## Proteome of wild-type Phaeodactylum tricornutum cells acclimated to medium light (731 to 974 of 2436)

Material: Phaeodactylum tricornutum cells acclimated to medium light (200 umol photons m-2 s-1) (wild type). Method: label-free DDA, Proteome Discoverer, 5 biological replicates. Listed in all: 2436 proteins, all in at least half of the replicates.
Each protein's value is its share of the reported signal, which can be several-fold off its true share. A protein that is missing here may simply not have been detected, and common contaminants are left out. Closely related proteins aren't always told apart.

AP-2 complex subunit alpha (Phatr2_54442): 0.015%; Coatomer subunit zeta (Phatr2_7018): 0.015%; Uncharacterized protein (Phatr3_EG02663): 0.015%; Phosphoadenosine phosphosulphate reductase domain-containing protein (Phatr2_25956): 0.015%; Uncharacterized protein (Phatr2_55162): 0.015%; Iron-sulfur cluster assembly protein (Phatr2_28374): 0.015%; Uncharacterized protein (Phatr2_44547): 0.015%; Methyltransferase (Phatr2_10824): 0.015%; Prefoldin subunit 5 (Phatr2_11402): 0.015%; submitted name: Early light induced protein (Phatr2_17326): 0.015%; Major facilitator superfamily domain-containing protein 5 (Phatr2_42677): 0.015%; Glutathione peroxidase (Phatr2_50476): 0.014%; ENTH domain-containing protein (PHATRDRAFT_bd1316): 0.014%; Uncharacterized protein (Phatr2_44748): 0.014%; Pyruvate kinase (Phatr2_54998): 0.014%; submitted name: Annexin (Phatr2_44109): 0.014%.
5-proFAR isomerase (Phatr3_EG02614): 0.014%; J domain-containing protein (Phatr2_27039): 0.014%; HSF-type DNA-binding domain-containing protein (Phatr2_44586): 0.014%; T-complex protein 1 subunit delta (Phatr2_30446): 0.014%; Coronin (Phatr2_45580): 0.014%; 4-hydroxy-tetrahydrodipicolinate reductase (Phatr2_4025): 0.014%; submitted name: Alanine glyoxylate aminotransferase (Phatr2_49601): 0.014%; Proteasome subunit beta (Phatr2_19341): 0.014%; Heat shock protein 70 (Phatr2_21519): 0.014%; carbonic anhydrase (Phatr2_44526): 0.014%; Uncharacterized protein (Phatr2_54026): 0.014%; submitted name: Magnesium-protoporphyrin IX methyltransferase (Phatr2_18872): 0.014%; RanBD1 domain-containing protein (Phatr2_49127): 0.014%; RRM domain-containing protein (Phatr2_16633): 0.014%; Cytochrome b5 heme-binding domain-containing protein (Phatr3_EG02619): 0.014%; Beta-adaptin appendage C-terminal subdomain domain-containing protein (PHATRDRAFT_bd1735): 0.014%.
Uncharacterized protein (Phatr2_45589): 0.014%; Uncharacterized protein (Phatr2_22666): 0.014%; submitted name: Protein fucoxanthin chlorophyll a/c protein (Phatr2_17766): 0.014%; Uncharacterized protein (Phatr2_51073): 0.014%; Uncharacterized protein (Phatr2_49328): 0.014%; Tr-type G domain-containing protein (Phatr2_44833): 0.014%; Uncharacterized protein (Phatr2_43598): 0.013%; Uncharacterized protein (Phatr2_42663): 0.013%; Uncharacterized protein (Phatr2_48795): 0.013%; Uncharacterized protein (Phatr2_48507): 0.013%; BolA-like protein (Phatr2_14849): 0.013%; Dihydrolipoyl dehydrogenase (Phatr2_26432): 0.013%; Histidinol dehydrogenase (Phatr2_9654): 0.013%; Pyruvate dehydrogenase E1 component subunit beta (Phatr2_20183): 0.013%; Coatomer subunit beta' (Phatr2_27518): 0.013%; Leucine-rich repeat-containing N-terminal plant-type domain-containing protein (Phatr2_45679): 0.013%.
Uncharacterized protein (Phatr2_49618): 0.013%; Uncharacterized protein (Phatr2_35262): 0.013%; 20 kDa chaperonin, chloroplastic (Phatr2_16537): 0.013%; L domain-like protein (Phatr3_EG02601): 0.013%; Diaminopimelate epimerase (Phatr2_34582): 0.013%; Uncharacterized protein (Phatr2_31375): 0.013%; Delta-aminolevulinic acid dehydratase (Phatr2_41746): 0.013%; ATP-dependent protease ATPase subunit HslU (Phatr2_41790): 0.013%; AAA+ ATPase domain-containing protein (Phatr2_4937): 0.013%; Rhodanese domain-containing protein (Phatr2_48570): 0.013%; SAP domain-containing protein (Phatr2_34799): 0.013%; Large ribosomal subunit protein bL21c (rpl21): 0.013%; Uncharacterized protein (Phatr2_22819): 0.013%; Ornithine aminotransferase (Phatr2_27726): 0.013%; submitted name: Fucoxanthin chlorophyll a/c protein, deviant (Phatr3_EG00416): 0.013%; Uncharacterized protein (Phatr2_44369): 0.013%.
CSD domain-containing protein (Phatr2_46078): 0.013%; Uncharacterized protein (Phatr2_45609): 0.013%; Eukaryotic translation initiation factor 3 subunit D (Phatr2_13088): 0.013%; L domain-like protein (Phatr2_44263): 0.013%; Glutathione S-transferase (Phatr2_37658): 0.013%; Prolyl 4-hydroxylase alpha subunit domain-containing protein (Phatr2_42426): 0.013%; Nop domain-containing protein (Phatr2_19552): 0.013%; Aspartate--tRNA ligase (Phatr2_42051): 0.013%; Uncharacterized protein (Phatr2_26635): 0.013%; T-complex protein 1 subunit gamma (Phatr2_21789): 0.013%; Uncharacterized protein (Phatr2_33045): 0.013%; submitted name: Protein fucoxanthin chlorophyll a/c protein (Phatr2_32294): 0.012%; ACT domain-containing protein (Phatr2_45408): 0.012%; SAP domain-containing protein (Phatr2_43037): 0.012%; Eukaryotic translation initiation factor 2A (Phatr2_48306): 0.012%; Glutamine amidotransferase (Phatr2_27735): 0.012%.
Farnesyl diphosphate synthase (Phatr2_49325): 0.012%; Cyclin-dependent kinase 2 homolog (Phatr2_51279): 0.012%; Band 7 domain-containing protein (Phatr2_11673): 0.012%; Uncharacterized protein (Phatr3_EG02558): 0.012%; submitted name: Fasciclin domain-containing protein (Phatr3_EG02655): 0.012%; Regulator of chromosome condensation (Phatr2_50520): 0.012%; Thioredoxin domain-containing protein (Phatr2_49153): 0.012%; submitted name: Protein fucoxanthin chlorophyll a/c protein (Phatr2_49908): 0.012%; Obg-like ATPase 1 (Phatr2_37067): 0.012%; WD repeat-containing protein 75 second beta-propeller domain-containing protein (Phatr2_46884): 0.012%; Uncharacterized protein (Phatr2_44924): 0.012%; Nucleoporin NSP1-like C-terminal domain-containing protein (Phatr2_16844): 0.012%; Uncharacterized protein (Phatr2_37468): 0.012%; Uncharacterized protein (Phatr2_43309): 0.012%; Methyltransferase domain-containing protein (Phatr2_12280): 0.012%; Uncharacterized protein (Phatr2_33400): 0.012%.
ribose-phosphate diphosphokinase (Phatr2_32326): 0.012%; NmrA domain-containing protein (YP_874364.1): 0.012%; Cysteine desulfurase (Phatr2_34119): 0.012%; submitted name: Calcyclin-binding protein (Phatr2_43058): 0.012%; ADF-H domain-containing protein (Phatr2_15613): 0.012%; Isoleucyl-tRNA synthetase (Phatr2_29824): 0.012%; 9,9'-di-cis-zeta-carotene desaturase (Phatr2_9040): 0.012%; Large ribosomal subunit protein bL17c (Phatr2_8720): 0.012%; Uncharacterized protein (Phatr2_23908): 0.012%; ATPase F1/V1/A1 complex alpha/beta subunit nucleotide-binding domain-containing protein (Phatr2_31465): 0.012%; submitted name: Non ribosomal peptide synthase (Phatr2_47104): 0.012%; AAA+ ATPase domain-containing protein (Phatr3_EG02462): 0.012%; Lipoyl-binding domain-containing protein (Phatr2_38009): 0.012%; Methionine aminopeptidase (PHATRDRAFT_bd561): 0.012%; Uncharacterized protein (Phatr2_44614): 0.012%; V-SNARE coiled-coil homology domain-containing protein (Phatr2_16798): 0.012%.
Uncharacterized protein (Phatr2_43726): 0.012%; submitted name: Nad-dependent epimerase/dehydratase (Phatr3_EG00041): 0.012%; DUF1995 domain-containing protein (Phatr2_38149): 0.012%; Prohibitin (Phatr2_54958): 0.012%; Uncharacterized protein (Phatr2_17885): 0.012%; Uncharacterized protein (Phatr2_49838): 0.012%; Uncharacterized protein (Phatr2_36600): 0.012%; Haloacid dehalogenase-like hydrolase (Phatr2_47922): 0.011%; Uncharacterized protein (Phatr2_34270): 0.011%; Peptidyl-prolyl cis-trans isomerase (Phatr2_18274): 0.011%; DUF2470 domain-containing protein (Phatr2_4413): 0.011%; Dihydrolipoamide acetyltransferase component of pyruvate dehydrogenase complex (Phatr2_13894): 0.011%; Uncharacterized protein (Phatr2_31409): 0.011%; Uncharacterized protein (Phatr2_10567): 0.011%; Uncharacterized protein (Phatr2_44724): 0.011%; Helicase-associated domain-containing protein (Phatr2_45516): 0.011%.
submitted name: Regulatory proteasome non-atpase subunit 3 (Phatr2_9320): 0.011%; Uncharacterized protein (Phatr2_45990): 0.011%; Prolyl endopeptidase (Phatr2_24161): 0.011%; Thiazole synthase (thiG): 0.011%; BZIP domain-containing protein (Phatr2_44700): 0.011%; P-loop containing nucleoside triphosphate hydrolase protein (Phatr2_45898): 0.011%; Integrase catalytic domain-containing protein (Phatr3_EG02366): 0.011%; Homoserine dehydrogenase (Phatr2_26813): 0.011%; Vesicle transport v-SNARE N-terminal domain-containing protein (Phatr2_40521): 0.011%; E1 ubiquitin-activating enzyme (Phatr2_54754): 0.011%; Uncharacterized protein (Phatr2_50191): 0.011%; Histone H3 (Phatr2_21239): 0.011%; Large ribosomal subunit protein bL20c (rpl20): 0.011%; submitted name: Proteasome alpha 1 subunit (Phatr2_53939): 0.011%; submitted name: Gelosin/severin like protein (Phatr2_19089): 0.011%; submitted name: Regulatory proteasome non-atpase subunit 1 (Phatr2_13622): 0.011%.
T-complex protein 1 subunit eta (Phatr2_37131): 0.011%; Uncharacterized protein (Phatr2_43044): 0.011%; submitted name: CRTISO5 carotenoid isomerase 5,phytoene dehydrogenase-related protein (Phatr2_9210): 0.011%; HMG box domain-containing protein (Phatr2_12674): 0.01%; SAP domain-containing protein (Phatr2_47328): 0.01%; Late endosomal/lysosomal adaptor and MAPK and MTOR activator 5 (Phatr2_32860): 0.01%; Uncharacterized protein (Phatr2_38280): 0.01%; Uncharacterized protein (Phatr2_42958): 0.01%; Uncharacterized protein (Phatr2_34061): 0.01%; Copine (Phatr2_13587): 0.01%; PDZ domain-containing protein (Phatr2_42501): 0.01%; Pyruvate dehydrogenase E1 component subunit alpha (Phatr2_55035): 0.01%; Superoxide dismutase copper/zinc binding domain-containing protein (Phatr2_48901): 0.01%; V-type proton ATPase subunit C (Phatr2_10862): 0.01%; DUF2470 domain-containing protein (Phatr2_54952): 0.01%; submitted name: COP9 SigNalosome subunit 6 (Phatr3_J11458): 0.01%.
submitted name: Iron-sulfur cluster formation ABC transporter ATP-binding subunit (YP_874420.1): 0.01%; Fructose-bisphosphatase (Phatr2_23247): 0.01%; NAD(P)-binding domain-containing protein (Phatr2_18769): 0.01%; Photosystem I reaction center subunit IV (psaE): 0.01%; Translation initiation factor IF2/IF5 domain-containing protein (Phatr3_J27282): 0.01%; Deoxyuridine 5'-triphosphate nucleotidohydrolase (Phatr3_J7646): 0.01%; ABC transporter (Phatr2_21548): 0.01%; Eukaryotic translation initiation factor 3 subunit M (Phatr2_47027): 0.01%; Histone H2A (Phatr2_28445): 0.01%; Eukaryotic translation initiation factor 3 subunit L (Phatr2_1874): 0.01%; Lysine--tRNA ligase (Phatr2_42289): 0.0099%; Uncharacterized protein (Phatr2_42721): 0.0099%; Uncharacterized protein (Phatr2_48371): 0.0099%; Sigma 54 modulation/S30EA ribosomal protein C-terminal domain-containing protein (Phatr2_16962): 0.0099%; Phosphoenolpyruvate carboxylase (Phatr2_51136): 0.0098%; CS domain-containing protein (Phatr2_41701): 0.0097%.
Uncharacterized protein (Phatr2_50026): 0.0097%; AAA+ ATPase domain-containing protein (Phatr2_11735): 0.0097%; Large ribosomal subunit protein uL15/eL18 domain-containing protein (Phatr2_5769): 0.0097%; E2 ubiquitin-conjugating enzyme (Phatr2_30389): 0.0096%; CHORD domain-containing protein (Phatr2_35396): 0.0096%; Dihydrolipoamide acetyltransferase component of pyruvate dehydrogenase complex (PHATRDRAFT_bd1828): 0.0096%; Uncharacterized protein (PHATRDRAFT_bd1699): 0.0096%; Ribosomal protein/NADH dehydrogenase domain-containing protein (Phatr2_44596): 0.0095%; CRAL-TRIO domain-containing protein (Phatr2_42504): 0.0095%; Uncharacterized protein (Phatr2_9078): 0.0095%; Rhodanese domain-containing protein (Phatr2_47159): 0.0095%; MSP domain-containing protein (Phatr2_48918): 0.0095%; RNA helicase (Phatr2_21388): 0.0095%; submitted name: Fucoxanthin chlorophyll a/c protein, deviant (Phatr2_24119): 0.0095%; Enoyl-CoA hydratase (Phatr2_35240): 0.0095%; submitted name: 2-oxoglutarate dehydrogenase E1 component (Phatr2_29016): 0.0095%.
Calmodulin (Phatr2_49120): 0.0094%; Uncharacterized protein (Phatr2_46766): 0.0094%; Replication factor A protein 3 (Phatr2_46053): 0.0094%; Proteasome activator PA28 C-terminal domain-containing protein (Phatr2_47887): 0.0094%; Pyrroline-5-carboxylate reductase (Phatr2_25379): 0.0093%; NAD-dependent epimerase/dehydratase domain-containing protein (Phatr2_17671): 0.0093%; submitted name: Myo-inositol 2-dehydrogenase putative (Phatr2_3639): 0.0093%; Uncharacterized protein (Phatr2_50594): 0.0093%; Dihydrolipoamide acetyltransferase component of pyruvate dehydrogenase complex (Phatr2_23850): 0.0093%; Phenylalanyl-tRNA synthetase beta subunit (Phatr2_27709): 0.0093%; Formyltetrahydrofolate synthetase (Phatr2_49229): 0.0092%; Mitochondrial carrier protein (Phatr2_47954): 0.0092%; Uncharacterized protein (PHATRDRAFT_bd1686): 0.0092%; SAP domain-containing protein (PHATRDRAFT_bd1569): 0.0092%; Methionine aminopeptidase 2 (Phatr2_17304): 0.0092%; Peptide-methionine (S)-S-oxide reductase (Phatr2_13107): 0.0092%.
submitted name: Violaxanthin deepoxidase (Phatr2_51703): 0.0092%; Uncharacterized protein (Phatr2_36403): 0.0091%; ABC transporter domain-containing protein (Phatr2_41659): 0.0091%; Calmodulin (Phatr2_45335): 0.0091%; Pre-mRNA-splicing factor SYF2 (Phatr2_41210): 0.009%; Uncharacterized protein (Phatr2_47843): 0.009%; Uncharacterized protein (Phatr2_47134): 0.009%; Uncharacterized protein (Phatr2_32071): 0.009%; Uncharacterized protein (Phatr2_46878): 0.009%; Inositol-3-phosphate synthase (Phatr2_45120): 0.009%; Uncharacterized protein (Phatr2_44394): 0.0089%; Large ribosomal subunit protein uL24 C-terminal domain-containing protein (Phatr2_14535): 0.0089%; ABC1 atypical kinase-like domain-containing protein (PHATRDRAFT_bd474): 0.0089%; Uroporphyrinogen decarboxylase (Phatr2_16140): 0.0089%; Serine/threonine-protein phosphatase (Phatr3_EG02456): 0.0089%; thioredoxin-dependent peroxiredoxin (Phatr2_12713): 0.0088%.
GUN4-like domain-containing protein (Phatr2_15980): 0.0088%; Transmembrane protein (Phatr2_43126): 0.0088%; Trigger factor ribosome-binding bacterial domain-containing protein (Phatr2_43950): 0.0088%; GrpE protein homolog (Phatr2_12188): 0.0087%; Tyrosine--tRNA ligase (Phatr2_27323): 0.0087%; Mitochondrial carrier protein (Phatr2_39648): 0.0087%; Uncharacterized protein (Phatr2_41686): 0.0087%; Diphosphomevalonate decarboxylase (PHATRDRAFT_bd1325): 0.0087%; submitted name: Thioredoxin y (Phatr2_33356): 0.0086%; TauD/TfdA-like domain-containing protein (Phatr2_44770): 0.0086%; Ammonium transporter (Phatr2_27877): 0.0086%; Uncharacterized protein (Phatr2_43207): 0.0086%; Transcription factor CBF/NF-Y/archaeal histone domain-containing protein (Phatr2_47041): 0.0086%; FH2 domain-containing protein (Phatr2_46029): 0.0086%; TauD/TfdA-like domain-containing protein (Phatr2_49639): 0.0085%; Mitochondrial import inner membrane translocase subunit (Phatr2_49172): 0.0085%.
40S ribosomal protein S12 (Phatr2_8686): 0.0085%; Methionine--tRNA ligase (Phatr2_26837): 0.0085%; Arf-GAP domain-containing protein (Phatr2_49833): 0.0085%; Dienelactone hydrolase domain-containing protein (Phatr2_13320): 0.0085%.